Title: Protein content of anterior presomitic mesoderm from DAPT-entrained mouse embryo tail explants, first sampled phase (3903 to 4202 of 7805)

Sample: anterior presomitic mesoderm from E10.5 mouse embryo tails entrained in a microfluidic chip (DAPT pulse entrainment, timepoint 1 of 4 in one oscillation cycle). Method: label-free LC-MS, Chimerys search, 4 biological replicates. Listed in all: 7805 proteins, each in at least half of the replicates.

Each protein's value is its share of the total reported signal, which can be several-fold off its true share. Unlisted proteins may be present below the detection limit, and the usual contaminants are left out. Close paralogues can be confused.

gene	name	amount (ppm)
Ercc4	DNA repair endonuclease XPF	15
Rwdd4	RWD domain-containing protein 4	15
Parp2	Poly [ADP-ribose] polymerase 2	15
Man2b1	Lysosomal alpha-mannosidase	15
Mtmr9	Myotubularin-related protein 9	15
Efemp2	EGF-containing fibulin-like extracellular matrix protein 2	15
Flrt3	Leucine-rich repeat transmembrane protein FLRT3	15
Ubxn4	UBX domain containing 2, isoform CRA_a	15
Insrr	Insulin receptor-related protein	15
Cobll1	Cordon-bleu protein-like 1	15
Flot2	Flotillin-2	15
Rnf169	E3 ubiquitin-protein ligase RNF169	15
S100a10	Protein S100-A10	15
Ints14	Integrator complex subunit 14	15
Ndufaf7	Protein arginine methyltransferase NDUFAF7, mitochondrial	15
Aspm	Abnormal spindle-like microcephaly-associated protein homolog	15
Rbl1	Retinoblastoma-like protein 1	15
Ccz1	Vacuolar fusion protein CCZ1 homolog	15
Zfp91	E3 ubiquitin-protein ligase ZFP91	15
Pnpo	Pyridoxine-5'-phosphate oxidase	15
Aar2	Protein AAR2 homolog	15
Tmem201	Transmembrane protein 201	15
Ubn2	Ubinuclein-2	15
Patl1	Protein PAT1 homolog 1	15
Sgf29	SAGA-associated factor 29	15
Sp3	Transcription factor Sp3	15
Mrpl53	Large ribosomal subunit protein mL53	15
Daxx	Putative uncharacterized protein	15
Vps16	Vacuolar protein sorting 16 (Yeast)	15
Mbd1	Methyl-CpG-binding domain protein 1	15
Eif4enif1	Eukaryotic translation initiation factor 4E transporter	15
Chmp2a	Charged multivesicular body protein 2a	15
Pdxk	Pyridoxal kinase	15
Ap4e1	AP-4 complex subunit epsilon-1	15
Arpc5l	Actin-related protein 2/3 complex subunit 5-like protein	15
Rbm33	RNA-binding protein 33	15
Mrpl32	Large ribosomal subunit protein bL32m	14
Zkscan1	Zinc finger protein with KRAB and SCAN domains 1	14
Znf143	Zinc finger protein 143	14
Gemin6	Gem-associated protein 6	14
Nsd3	Histone-lysine N-methyltransferase	14
Scaf4	SR-related and CTD-associated factor 4	14
Gm20498	Cytochrome c oxidase assembly protein COX16 homolog, mitochondrial	14
Taf6l	TAF6-like RNA polymerase II p300/CBP-associated factor-associated factor 65 kDa subunit 6L	14
Lrch2	Leucine-rich repeat and calponin homology domain-containing protein 2	14
S100a6	Protein S100-A6	14
Mapk9	Mitogen-activated protein kinase	14
Mgrn1	E3 ubiquitin-protein ligase MGRN1	14
Gnpat	Dihydroxyacetone phosphate acyltransferase	14
Mpi	Mannose-6-phosphate isomerase	14
Unc119b	Protein unc-119 homolog B	14
Pank4	4'-phosphopantetheine phosphatase	14
Rnf126	Putative uncharacterized protein	14
Raf1	RAF proto-oncogene serine/threonine-protein kinase	14
Clp1	Polyribonucleotide 5'-hydroxyl-kinase Clp1	14
Tead1	Putative uncharacterized protein	14
Mrpl48	39S ribosomal protein L48, mitochondrial	14
Esyt2	Extended synaptotagmin-2	14
Mocs3	Adenylyltransferase and sulfurtransferase MOCS3	14
Map3k7	Map3k7 protein	14
Trnau1ap	tRNA selenocysteine 1-associated protein 1	14
Ncoa2	Nuclear receptor coactivator 2	14
Ncdn	Neurochondrin	14
Nsmce1	Non-SMC element 1 homolog (S. cerevisiae), isoform CRA_b	14
Znf740	Zinc finger protein 740	14
Surf2	Surfeit locus protein 2	14
Rusf1	CDNA sequence BC017158	14
Amph	Amphiphysin	14
Atg4b	Cysteine protease	14
Dync2li1	Cytoplasmic dynein 2 light intermediate chain 1	14
Cetn2	Centrin-2	14
Sp8	Sp8 protein	14
Sulf1	Extracellular sulfatase Sulf-1	14
B3galt6	Beta-1,3-galactosyltransferase 6	14
Ranbp10	Ran-binding protein 10	14
Map2	Microtubule-associated protein	14
Tcf3	Transcription factor E2-alpha	14
Fgd4	FYVE, RhoGEF and PH domain-containing protein 4	14
Ccs	Copper chaperone for superoxide dismutase	14
Dctd	Deoxycytidylate deaminase	14
Cer1	Cerberus	14
Mkln1	Muskelin	14
Aurka	Aurora kinase A, isoform CRA_b	14
Mon2	Mon2 protein	14
Clk1	Dual specificity protein kinase CLK1	14
Ap1s1	AP-1 complex subunit sigma-1A	14
Hspa12b	Heat shock 70 kDa protein 12B	14
Nusap1	Nucleolar and spindle-associated protein 1	14
Nenf	Neudesin	14
Pofut1	GDP-fucose protein O-fucosyltransferase 1	14
Agap1	Arf-GAP with GTPase, ANK repeat and PH domain-containing protein 1	14
Tollip	Toll-interacting protein	14
Tjap1	Tight junction-associated protein 1	14
Sepsecs	O-phosphoseryl-tRNA(Sec) selenium transferase	14
Wdr89	WD repeat-containing protein 89	14
Fnbp1	Formin-binding protein 1	14
Ndufa3	NADH dehydrogenase [ubiquinone] 1 alpha subcomplex subunit 3	14
Rmdn3	Regulator of microtubule dynamics protein 3	14
Gstm2	Glutathione S-transferase Mu 2	14
Q91V76	Ester hydrolase C11orf54 homolog	14
Ctu2	Cytoplasmic tRNA 2-thiolation protein 2	14
Nepro	Nucleolus and neural progenitor protein	14
E2f4	Transcription factor E2F4	14
Cetn3	Centrin-3	14
Commd9	COMM domain-containing protein 9	14
Naa30	N-alpha-acetyltransferase 30	14
Ptgr1	Prostaglandin reductase 1	14
Zfpl1	Zinc finger protein-like 1	14
Csnk1g2	Casein kinase 1, gamma 2	14
Htra2	Putative uncharacterized protein	14
Tnpo2	Transportin-2	14
Rmnd5a	E3 ubiquitin-protein ligase RMND5A	14
Prkag2	Protein kinase, AMP-activated, gamma 2 non-catalytic subunit, isoform CRA_c	14
Fndc3a	Fibronectin type-III domain-containing protein 3A	14
Spcs1	Signal peptidase complex subunit 1	14
Fhip2a	FHF complex subunit HOOK interacting protein 2A	14
Sntb2	Beta-2-syntrophin	14
Ccnk	Cyclin-K	14
Rps6ka5	Ribosomal protein S6 kinase alpha-5	14
Heatr5b	HEAT repeat-containing protein 5B	14
Mrpl49	Large ribosomal subunit protein mL49	14
Ddx49	Probable ATP-dependent RNA helicase DDX49	14
Gab1	GRB2-associated-binding protein 1	14
Mtif2	Translation initiation factor IF-2, mitochondrial	14
Sptlc2	Serine palmitoyltransferase 2	14
Kat14	Cysteine-rich protein 2-binding protein	14
Hmmr	Hyaluronan mediated motility receptor	14
Timm17b	Mitochondrial import inner membrane translocase subunit TIM17	14
Zfp358	Zinc finger protein 358	14
Dctn5	Dynactin subunit 5	14
Brms1l	Breast cancer metastasis-suppressor 1-like protein	14
Sh3bp4	SH3 domain-binding protein 4	14
Snx18	Sorting nexin	14
Akr1b10	Aldo-keto reductase family 1, member B10 (aldose reductase)	14
Arhgap12	Rho GTPase-activating protein 12	14
Ncoa4	Nuclear receptor coactivator 4	14
Isg20l2	Interferon-stimulated 20 kDa exonuclease-like 2	14
Usf2	Upstream stimulatory factor 2	14
Rell1	RELT-like protein 1	14
Mlf2	Putative uncharacterized protein	13
Wee1	Wee1-like protein kinase	13
Vps37b	Vacuolar protein sorting-associated protein 37B	13
Atp6ap2	Renin receptor	13
Acsf3	Malonate--CoA ligase ACSF3, mitochondrial	13
Usp28	Ubiquitin carboxyl-terminal hydrolase 28	13
Pcyt2	Ethanolamine-phosphate cytidylyltransferase	13
Elp6	Elongator complex protein 6	13
Zadh2	Zinc binding alcohol dehydrogenase, domain containing 2	13
Lars2	Leucyl-tRNA synthetase, mitochondrial	13
Aplf	Aprataxin and PNK-like factor	13
Ric8b	Chaperone Ric-8B	13
F11r	Junctional adhesion molecule A	13
Mcl1	Induced myeloid leukemia cell differentiation protein Mcl-1 homolog	13
Meox1	Homeobox protein MOX-1	13
Mrpl40	Large ribosomal subunit protein mL40	13
Edem3	alpha-1,2-Mannosidase	13
Ccdc61	Centrosomal protein CCDC61	13
Gpaa1	GPI-anchor transamidase component GPAA1	13
Rmi2	RecQ-mediated genome instability protein 2	13
Slc39a7	Solute carrier family 39 (Zinc transporter), member 7	13
Znf521	Zinc finger protein 521	13
Dnajb6	DnaJ homolog subfamily B member 6	13
Elp5	Elongator complex protein 5	13
Cdc7	Cell division cycle 7-related protein kinase	13
Slain2	SLAIN motif-containing protein 2	13
Trmt10a	tRNA methyltransferase 10 homolog A	13
Cast	Calpastatin	13
Asrgl1	Isoaspartyl peptidase/L-asparaginase	13
Osbpl3	Oxysterol-binding protein	13
Hexb	Beta-hexosaminidase	13
Mff	Uncharacterized protein	13
Sypl1	Synaptophysin-like protein 1	13
Skp2	Putative uncharacterized protein	13
Mrpl57	Large ribosomal subunit protein mL63	13
Psmg4	Proteasome assembly chaperone 4	13
Eif2d	Eukaryotic translation initiation factor 2D	13
Prxl2b	Prostamide/prostaglandin F synthase	13
Gnpnat1	Glucosamine 6-phosphate N-acetyltransferase	13
Lrrfip2	Leucine-rich repeat flightless-interacting protein 2	13
Bicd2	Protein bicaudal D homolog 2	13
Cert1	Ceramide transfer protein	13
Wwp2	E3 ubiquitin-protein ligase	13
Lman2l	Lectin, mannose-binding 2-like, isoform CRA_b	13
Nedd1	Protein NEDD1	13
Cdk12	Cyclin-dependent kinase 12	13
Rpp25l	Ribonuclease P protein subunit p25-like protein	13
Ttc9c	Tetratricopeptide repeat protein 9C	13
Lmo7	LIM domain only 7	13
Camsap3	Calmodulin-regulated spectrin-associated protein 3	13
Vps33a	Vacuolar protein sorting-associated protein 33A	13
Bltp3b	Bridge-like lipid transfer protein family member 3B	13
Ecd	Protein ecdysoneless homolog	13
Repin1	Replication initiator 1	13
Nfx1	Transcriptional repressor NF-X1	13
Kdm4b	Lysine-specific demethylase 4B	13
Ccdc137	Coiled-coil domain-containing protein 137	13
Auts2	Autism susceptibility gene 2 protein homolog	13
Aasdhppt	L-aminoadipate-semialdehyde dehydrogenase-phosphopantetheinyl transferase	13
Amacr	Alpha-methylacyl-CoA racemase	13
Usp50	Putative ubiquitin carboxyl-terminal hydrolase 50	13
Cd34	Putative uncharacterized protein	13
Rbpms	RNA-binding protein with multiple splicing	13
Ciz1	CDKN1A interacting zinc finger protein 1	13
Thap11	THAP domain-containing protein 11	13
Pltp	Phospholipid transfer protein	13
Med24	Mediator of RNA polymerase II transcription subunit 24	13
Ammecr1l	Putative uncharacterized protein	13
Limk2	LIM domain kinase 2	13
Plekha1	Pleckstrin homology domain-containing family A member 1	13
Mrps2	Small ribosomal subunit protein uS2m	13
Kctd1	BTB/POZ domain-containing protein KCTD1	13
Mmgt1	ER membrane protein complex subunit 5	13
Stk39	Serine/threonine kinase 39, STE20/SPS1 homolog (Yeast)	13
Epn1	Epsin-1	13
Sort1	Sortilin	13
Psmg3	Proteasome assembly chaperone 3	13
Pdp2	MKIAA1348 protein	13
Trp53rkb	MCG14605, isoform CRA_c	13
Tf	Serotransferrin	13
Mpp1	Membrane protein, palmitoylated	13
Sdhaf2	Succinate dehydrogenase assembly factor 2, mitochondrial	13
C2cd3	C2 domain-containing protein 3	13
Baiap2	BAR/IMD domain-containing adapter protein 2	13
Ank1	Ankyrin-1	13
Uri1	Unconventional prefoldin RPB5 interactor	13
Greb1l	GREB1-like protein	13
Yipf5	Protein YIPF5	13
Daam1	MKIAA0666 protein	13
Glb1	Beta-galactosidase	13
Abl1	Tyrosine-protein kinase	13
Tbc1d4	TBC1 domain family member 4	13
Ralbp1	Putative uncharacterized protein	13
Ngly1	Peptide-N(4)-(N-acetyl-beta-glucosaminyl)asparagine amidase	13
Washc5	WASH complex subunit 5	13
Egfr	Epidermal growth factor receptor	13
Nedd4l	E3 ubiquitin-protein ligase NEDD4-like	13
Irs2	Insulin receptor substrate 2	13
Esrp1	Epithelial-splicing regulatory protein 1	13
Tgm2	Protein-glutamine gamma-glutamyltransferase 2	13
Acot13	Putative uncharacterized protein	13
Atp6v1f	V-type proton ATPase subunit F	13
Zbed6	Zinc finger BED domain-containing protein 6	13
Tmco1	Calcium load-activated calcium channel	13
Tmf1	TATA element modulatory factor	13
Surf1	SURF1-like protein	13
D8Ertd738e	Leydig cell tumor 10 kDa protein homolog	13
Orc4	Origin recognition complex subunit 4	13
Snap47	Synaptosomal-associated protein 47	13
Katna1	Katanin p60 ATPase-containing subunit A1	13
Gpalpp1	GPALPP motifs-containing protein 1	13
Pls1	Plastin-1	12
Cthrc1	Collagen triple helix repeat containing 1	12
Phlda3	Pleckstrin homology-like domain family A member 3	12
Usp38	Ubiquitin carboxyl-terminal hydrolase 38	12
Naaa	Putative uncharacterized protein	12
Ramac	RNA guanine-N7 methyltransferase activating subunit	12
Fcsk	L-fucose kinase	12
Xpo6	Exportin-6	12
Mrpl17	Large ribosomal subunit protein bL17m	12
Znf385a	Zinc finger protein 385A	12
Cd151	CD151 antigen	12
Med27	Mediator of RNA polymerase II transcription subunit 27	12
Cecr2	Chromatin remodeling regulator CECR2	12
Gstk1	Glutathione S-transferase kappa 1	12
Grpel2	GrpE protein homolog 2, mitochondrial	12
Slc35a4	Probable UDP-sugar transporter protein SLC35A4	12
Polr1d	DNA-directed RNA polymerases I and III subunit RPAC2	12
Gmeb1	Glucocorticoid modulatory element-binding protein 1	12
Nradd	Death domain-containing membrane protein NRADD	12
Fastkd5	FAST kinase domain-containing protein 5, mitochondrial	12
B4gat1	Beta-1,4-glucuronyltransferase 1	12
Chd6	Chromodomain-helicase-DNA-binding protein 6	12
Septin10	Septin 10	12
Dlk1	Protein delta homolog 1	12
Chst15	Carbohydrate sulfotransferase 15	12
Npepl1	Putative uncharacterized protein	12
Ccdc167	Coiled-coil domain-containing protein 167	12
Polr2j	DNA-directed RNA polymerase II subunit RPB11	12
Lgalsl	Galectin-related protein	12
Yeats2	YEATS domain-containing protein 2	12
Leng8	Leukocyte receptor cluster (LRC) member 8, isoform CRA_a	12
Pld3	5'-3' exonuclease PLD3	12
Nabp2	SOSS complex subunit B1	12
Gm50364	Haloacid dehalogenase-like hydrolase domain-containing protein 2	12
Acot1	Acot1 protein	12
Ptpra	Receptor-type tyrosine-protein phosphatase	12
Eif4e2	Eukaryotic translation initiation factor 4E type 2	12
Tprkb	EKC/KEOPS complex subunit Tprkb	12
Ubr1	E3 ubiquitin-protein ligase UBR1	12
Abhd12	Lysophosphatidylserine lipase ABHD12	12
Qrsl1	Glutamyl-tRNA(Gln) amidotransferase subunit A, mitochondrial	12
Fbxo3	F-box only protein 3	12
Necap1	MFLJ00061 protein	12
Gmeb2	Glucocorticoid modulatory element-binding protein 2	12
Spock2	Testican-2	12
Zfp266	Zinc finger protein 266	12
Erbb2	Receptor tyrosine-protein kinase erbB-2	12
Kif16b	Kinesin superfamily protein 16B	12
Casp7	Caspase-7	12
Bcor	BCL-6 corepressor	12